== RAB1A (Ras-related protein Rab-1A), Homo sapiens (entries 1 to 248 of 1244) ==

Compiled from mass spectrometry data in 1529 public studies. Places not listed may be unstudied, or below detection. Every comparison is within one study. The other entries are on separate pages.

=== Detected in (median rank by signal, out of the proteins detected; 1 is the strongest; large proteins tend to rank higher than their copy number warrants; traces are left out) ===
  H441 cells — rank 58 of 7600 (3 studies, 53 to 1100)
  HMy2.C1R cells — rank 63 of 7700 (1 study)
  LGG275 astrocytoma cells — rank 63 of 5300 (1 study)
  SW1463 cells — rank 85 of 8600 (1 study)
  cultured adipocytes — rank 87 of 6000 (1 study)
  KM12SM cells — rank 92 of 6700 (1 study)
  KM12C cells — rank 94 of 6800 (1 study)
  iPSC-derived cardioids — rank 79 of 4600 (1 study)
  patient-derived tumoroids — rank 98 of 6600 (1 study)
  induced hepatocytes — rank 100 of 5900 (1 study)
  gingival epithelial cells — rank 45 of 1100 (1 study)
  jejunal enterocytes — rank 110 of 6200 (1 study)
  retinal pigment epithelium — rank 120 of 7100 (1 study)
  VCaP cells — rank 120 of 7100 (1 study)
  RERF-LC-KJ cells — rank 90 of 3300 (1 study)
  colon goblet cells — rank 130 of 6800 (1 study)
  ABC-1 cells — rank 99 of 3300 (1 study)
  jejunal enteroids — rank 140 of 6700 (1 study)
  parietal cortex — rank 110 of 3700 (1 study)
  RMG-1 cells — rank 93 of 2500 (1 study)
  pancreatic islets — rank 130 of 4700 (3 studies, 100 to 1100)
  2-cell embryo — rank 150 of 6100 (1 study)
  temporal lobe — rank 120 of 3800 (1 study)
  MAST109 cells — rank 180 of 8700 (1 study)
  RH36 cells — rank 120 of 4300 (1 study)
  KCNR cells — rank 180 of 8700 (1 study)
  Merkel cell carcinoma xenograft tumor (Homo sapiens with Mus musculus) — rank 200 of 11000 (1 study)
  maternal-fetal contact region — rank 69 of 1200 (1 study)
  BJ fibroblasts — rank 100 of 2500 (1 study)
  germinal vesicle oocytes — rank 160 of 6000 (1 study)
  high-grade glioma — rank 140 of 4600 (1 study)
  Mast97 cells — rank 190 of 8700 (1 study)
  CD4+ CAR-T cells — rank 150 of 5100 (1 study)
  stem cell-derived cerebral organoids — rank 160 of 5600 (1 study)
  pancreatic β-like cell spheroids — rank 100 of 2400 (1 study)
  jejunal mucosa — rank 170 of 6400 (1 study)
  breast cell lines — rank 100 of 2300 (1 study)
  transplanted colon organoids — rank 150 of 4700 (1 study)
  occipital cortex — rank 140 of 3800 (1 study)
  iPSC-derived retinal pigment epithelium — rank 200 of 7600 (1 study)
  HSMM-C3 cells — rank 150 of 4100 (1 study)
  embryo — rank 80 of 1200 (1 study)
  NCI-H23 cells — rank 180 of 6100 (2 studies, 140 to 220)
  451Lu cells — rank 150 of 4000 (1 study)
  hepatic stellate cells — rank 190 of 6400 (1 study)
  meningioma — rank 110 of 2100 (1 study)
  cholangiocytes — rank 210 of 7500 (1 study)
  liver sinusoidal endothelial cells — rank 200 of 6800 (1 study)
  PEO1 cells — rank 200 of 6300 (1 study)
  nasal epithelium ALI culture — rank 160 of 4300 (1 study)
  HMEC-1 cells — rank 150 of 3300 (1 study)
  nasal epithelium ALI culture (Homo sapiens with Severe acute respiratory syndrome coronavirus 2) — rank 170 of 4300 (1 study)
  WI-38 cells — rank 130 of 2500 (1 study)
  OE19 cells — rank 150 of 3200 (1 study)
  WM239A cells — rank 220 of 7200 (1 study)
  LUHMES cells — rank 180 of 4700 (2 studies, 120 to 230)
  dermal fibroblasts — rank 190 of 5000 (9 studies, middle half 110 to 1300)
  articular chondrocytes — rank 170 of 4000 (2 studies, 150 to 180)
  skin organoid epidermis — rank 220 of 7100 (1 study)
  iPSC-derived astrocytes (Homo sapiens with JC polyomavirus) — rank 240 of 7600 (1 study)
  kidney organoids — rank 170 of 3800 (2 studies, 100 to 240)
  BEAS-2B cells — rank 200 of 5100 (2 studies, 52 to 340)
  cytotrophoblast progenitor cells — rank 150 of 2900 (1 study)
  ovarian carcinoma — rank 190 of 4400 (1 study)
  frontal lobe — rank 150 of 3000 (1 study)
  1411H cells — rank 130 of 2100 (1 study)
  hepatic progenitor cells — rank 170 of 3400 (1 study)
  SK-MEL-28 cells — rank 240 of 7000 (2 studies, 140 to 350)
  tumor — rank 230 of 6200 (1 study)
  Ewing sarcoma xenograft tumors (Homo sapiens with Mus musculus) — rank 220 of 5600 (1 study)
  HBLAK cells — rank 150 of 2400 (1 study)
  3D bone model — rank 170 of 3300 (1 study)
  NUGC-4 cells — rank 140 of 2300 (1 study)
  THP-1 macrophages — rank 190 of 4000 (10 studies, middle half 120 to 620)
  TIG-3 cells — rank 250 of 6700 (1 study)
  placenta — rank 140 of 2100 (2 studies, 110 to 170)
  iPSC-derived microglia — rank 210 of 4800 (4 studies, 130 to 1300)
  OMM2.5 cells — rank 180 of 3400 (1 study)
  colon — rank 210 of 4400 (7 studies, 140 to 490)
  iPSC-derived macrophages — rank 210 of 4500 (4 studies, 100 to 1900)
  thoracic aorta — rank 260 of 6800 (1 study)
  C3A cells — rank 190 of 3400 (1 study)
  LS1034 cells — rank 290 of 7900 (1 study)
  HCCLM3 cells — rank 260 of 5800 (1 study)
  distal colon — rank 130 of 1600 (1 study)
  proximal colon — rank 140 of 1600 (1 study)
  NCI-H2030 cells — rank 260 of 5600 (2 studies, 180 to 340)
  meninges — rank 170 of 2400 (1 study)
  HPNE cells — rank 180 of 2600 (2 studies, 160 to 190)
  coronary artery smooth muscle cells — rank 210 of 3600 (2 studies)
  RCC4 cells — rank 280 of 6300 (1 study)
  Huh7 cells (Homo sapiens with MERS coronavirus) — rank 290 of 6900 (1 study)
  VM-Cub-1 cells — rank 170 of 2400 (1 study)
  cerebral cortex — rank 220 of 3700 (5 studies, 180 to 920)
  bone marrow stromal stem cells — rank 220 of 3700 (1 study)
  iPSC-derived midbrain dopaminergic neurons — rank 300 of 6800 (2 studies, 180 to 410)
  iPSC-derived cardiac cells — rank 300 of 6800 (1 study)
  hepatocyte-like cells — rank 210 of 3300 (1 study)
  SiHa cells (Homo sapiens with Human papillomavirus type 16) — rank 230 of 3900 (1 study)
  monocyte-derived macrophages — rank 230 of 3900 (10 studies, middle half 120 to 310)
  liver microtissues — rank 130 of 1300 (1 study)
  A549-hACE2 cells (Homo sapiens with Severe acute respiratory syndrome coronavirus 2) — rank 300 of 6700 (1 study)
  iPSC-derived dopaminergic neurons — rank 350 of 8800 (1 study)
  kidney tubular epithelial cells — rank 360 of 9200 (1 study)
  placental villi — rank 210 of 3200 (1 study)
  Huh7 xenograft tumor (Homo sapiens with Mus musculus) — rank 250 of 4400 (1 study)
  medulla oblongata — rank 200 of 2900 (1 study)
  OV231 cells — rank 320 of 7200 (1 study)
  middle temporal gyrus — rank 220 of 3200 (1 study)
  keratinocytes — rank 240 of 4100 (6 studies, 90 to 700)
  endometrial organoids — rank 120 of 1100 (1 study)
  ovarian tumor — rank 330 of 7300 (3 studies, 320 to 710)
  bladder cancer cell lines — rank 270 of 4900 (1 study)
  A549 cells (Homo sapiens with Influenza A virus) — rank 320 of 7100 (4 studies, 220 to 1300)
  air-liquid interface bronchial epithelial cultures (Homo sapiens with Rhinovirus C) — rank 170 of 1900 (1 study)
  gastric tumor tissue — rank 150 of 1500 (1 study)
  A549-hACE2 cells — rank 320 of 6700 (1 study)
  prostate cancer organoids — rank 330 of 7100 (1 study)
  SK-HEP-1 cells — rank 240 of 3600 (1 study)
  placental villi (Homo sapiens with Zika virus) — rank 220 of 3200 (1 study)
  terminal ileum — rank 150 of 1500 (1 study)
  exocrine pancreas — rank 310 of 5800 (2 studies, 210 to 400)
  glioma stem cells — rank 340 of 7000 (3 studies, 240 to 650)
  glomeruli — rank 230 of 3300 (2 studies, 160 to 300)
  endometrial stromal cells — rank 150 of 1300 (1 study)
  A431 cells — rank 320 of 6200 (4 studies, 170 to 1300)
  ovary — rank 250 of 3600 (2 studies, 200 to 300)
  NUGC cells — rank 200 of 2200 (1 study)
  proximal tubular epithelial cells — rank 330 of 6400 (1 study)
  limbal epithelial stem cells — rank 270 of 4100 (1 study)
  HFF-1 cells (Homo sapiens with Monkeypox virus) — rank 230 of 3000 (1 study)
  peripheral blood leukemia cells — rank 320 of 5600 (3 studies, 220 to 430)
  brown adipocytes — rank 240 of 3100 (1 study)
  brain organoids (Homo sapiens with Oropouche virus) — rank 310 of 5200 (1 study)
  SW1710 cells — rank 220 of 2500 (1 study)
  SK-N-BE(2) cells — rank 350 of 6600 (2 studies, 230 to 460)
  MRC-5 cells (Homo sapiens with Simian adenovirus Y25 with Severe acute respiratory syndrome coronavirus 2) — rank 330 of 5900 (1 study)
  podocytes — rank 220 of 2700 (2 studies, 170 to 270)
  anterior lens capsule — rank 320 of 5500 (1 study)
  ME-1 cells — rank 330 of 5800 (1 study)
  skeletal muscle myotubes — rank 250 of 3400 (2 studies, 190 to 310)
  bile duct — rank 230 of 2800 (2 studies, 74 to 380)
  cerebral organoids — rank 330 of 5700 (8 studies, middle half 310 to 670)
  SCC61 cells — rank 250 of 3300 (1 study)
  cortical organoids — rank 300 of 4800 (5 studies, 260 to 710)
  LPS141 cells — rank 360 of 6600 (1 study)
  MKN45 cells — rank 220 of 2400 (1 study)
  sensorimotor cortex — rank 250 of 3200 (1 study)
  infected red blood cells (Plasmodium falciparum with Homo sapiens) — rank 200 of 1900 (1 study)
  SKM-1 cells — rank 350 of 6000 (1 study)
  Mono-Mac-6 cells — rank 360 of 6000 (1 study)
  premotor cortex — rank 280 of 3700 (1 study)
  breast tumor — rank 280 of 3700 (8 studies, middle half 200 to 440)
  adipocytes — rank 290 of 3700 (2 studies, 230 to 350)
  MM6 cells — rank 360 of 5900 (1 study)
  intestinal organoid monolayers (Homo sapiens with microbial community) — rank 380 of 6300 (1 study)
  BT12 cells — rank 230 of 2400 (1 study)
  fibroblasts (Homo sapiens with Murine respirovirus) — rank 400 of 7300 (1 study)
  skin mast cells — rank 260 of 2900 (1 study)
  honeycomb cyst airway — rank 280 of 3500 (1 study)
  adipose tissue mast cells — rank 260 of 3000 (1 study)
  HL-60 cells — rank 370 of 5800 (2 studies, 310 to 430)
  AC16 cells — rank 390 of 6500 (2 studies, 59 to 720)
  H1792 cells — rank 260 of 2900 (1 study)
  lung tumor — rank 340 of 4700 (5 studies, 170 to 2400)
  myotubes — rank 250 of 2500 (3 studies, 140 to 560)
  sperm — rank 310 of 4000 (7 studies, 170 to 1900)
  A549 cells — rank 390 of 6200 (31 studies, middle half 260 to 720)
  pancreatic tumor — rank 430 of 7600 (3 studies, 210 to 1200)
  PL-21 cells — rank 380 of 5700 (1 study)
  diffuse intrinsic pontine glioma cells — rank 250 of 2600 (1 study)
  HPAF-II cells — rank 310 of 3800 (2 studies, 120 to 500)
  olfactory mucosa — rank 290 of 3300 (1 study)
  HMC3 cells — rank 450 of 8100 (2 studies, 360 to 540)
  myoblasts (Homo sapiens with Zika virus) — rank 290 of 3300 (1 study)
  Tig120 fibroblasts — rank 300 of 3500 (1 study)
  myoblasts — rank 260 of 2700 (2 studies, 220 to 300)
  urinary bladder — rank 340 of 4600 (1 study)
  infrarenal aorta — rank 240 of 2300 (1 study)
  SK-MEL-2 cells — rank 410 of 6600 (1 study)
  SW620 cells — rank 410 of 6500 (5 studies, 190 to 1400)
  reticulocytes — rank 170 of 1200 (1 study)
  foreskin fibroblasts — rank 280 of 3000 (3 studies, 180 to 520)
  epidermis — rank 180 of 1200 (2 studies, 160 to 200)
  Ishikawa cells — rank 380 of 5400 (2 studies, 350 to 400)
  ascending colon — rank 240 of 2300 (1 study)
  cortical neurons — rank 240 of 2200 (1 study)
  oral squamous cell carcinoma tissue — rank 210 of 1700 (1 study)
  colon organoids — rank 300 of 3300 (3 studies, 190 to 560)
  KG-1a cells — rank 400 of 6000 (1 study)
  SH-SY5Y cells — rank 450 of 7500 (13 studies, middle half 330 to 1200)
  blastocyst — rank 400 of 5800 (1 study)
  embryonic stem cells — rank 440 of 7100 (6 studies, 290 to 1600)
  intrahepatic cholangiocarcinoma cell lines — rank 270 of 2700 (1 study)
  endometrium — rank 330 of 4000 (1 study)
  mammary xenograft tumor (Homo sapiens with Mus musculus) — rank 480 of 8100 (1 study)
  seminal vesicle — rank 230 of 1800 (1 study)
  IMR-32 cells — rank 300 of 3200 (1 study)
  ocular surface — rank 210 of 1600 (1 study)
  BeWo b30 cells — rank 340 of 4000 (1 study)
  MelJuSo cells — rank 380 of 5000 (2 studies, 310 to 440)
  PSN1 cells — rank 500 of 8900 (1 study)
  A549 cells (Homo sapiens with Human adenovirus C serotype 5) — rank 400 of 5600 (1 study)
  KMS-34 cells — rank 370 of 4700 (1 study)
  imBMEP-A cells — rank 320 of 3500 (1 study)
  MRC-5 cells — rank 320 of 3500 (3 studies, 100 to 370)
  KG-1 cells — rank 420 of 6000 (1 study)
  MIA PaCa-2 cells — rank 390 of 5200 (10 studies, middle half 260 to 1200)
  bone marrow reticulocytes — rank 230 of 1700 (1 study)
  chorionic villi — rank 150 of 770 (1 study)
  H4 neuroglioma cells — rank 320 of 3500 (1 study)
  MFM223 and MDA-MB-231 cells — rank 460 of 6900 (1 study)
  A549-ACE2 cells — rank 420 of 5700 (3 studies, 420 to 830)
  iPSC-derived cortical neurons — rank 410 of 5500 (2 studies, 60 to 770)
  colorectal adenoma — rank 410 of 5200 (2 studies, 160 to 650)
  hESC-derived organoids — rank 480 of 7200 (1 study)
  kidney tubulointerstitium — rank 470 of 6800 (1 study)
  SEM cells — rank 510 of 8100 (1 study)
  IMR-90 cells — rank 490 of 7500 (1 study)
  T-ALL cells — rank 490 of 7500 (1 study)
  SW480 cells — rank 460 of 6500 (9 studies, middle half 270 to 1100)
  differentiated neural progenitor cells — rank 440 of 5900 (1 study)
  D283 Med cells — rank 560 of 9600 (1 study)
  SK-MEL-147 cells — rank 510 of 8000 (1 study)
  A549-ACE2 cells (Homo sapiens with Severe acute respiratory syndrome-related coronavirus) — rank 440 of 5700 (1 study)
  craniopharyngioma — rank 350 of 3600 (1 study)
  AML blasts — rank 440 of 5800 (2 studies, 410 to 480)
  cerebellum — rank 360 of 3700 (5 studies, 92 to 1400)
  fibroblasts (Homo sapiens with human cytomegalovirus) — rank 480 of 6600 (1 study)
  SQ20B cells — rank 330 of 3200 (1 study)
  mural thrombus — rank 240 of 1700 (1 study)
  OV81.2 cells — rank 500 of 7200 (1 study)
  mesenchymal stem cells — rank 410 of 4800 (4 studies, 250 to 940)
  myospheres — rank 290 of 2500 (1 study)
  cartilage — rank 150 of 620 (1 study)
  oral squamous cell carcinoma — rank 400 of 4600 (1 study)
  MKN cells — rank 280 of 2200 (1 study)
  meibomian gland carcinoma cells — rank 370 of 3800 (1 study)
  HFE145 cells — rank 290 of 2400 (1 study)
  SET-2 cells — rank 460 of 5900 (1 study)
  H4 cells — rank 430 of 5100 (1 study)
  dermal microvascular endothelial cells — rank 500 of 6700 (2 studies, 350 to 640)
  mature monocyte-derived dendritic cells (Homo sapiens with human herpesvirus 1) — rank 370 of 3800 (1 study)
  HBEC3-KT cells — rank 410 of 4600 (1 study)
  gastric tumor tissue immune cells — rank 250 of 1600 (1 study)
  N/TERT-1 keratinocytes — rank 510 of 6900 (1 study)
  SD-1 cells — rank 470 of 5700 (1 study)
  OVCAR-3 cells — rank 530 of 7300 (3 studies, 370 to 1200)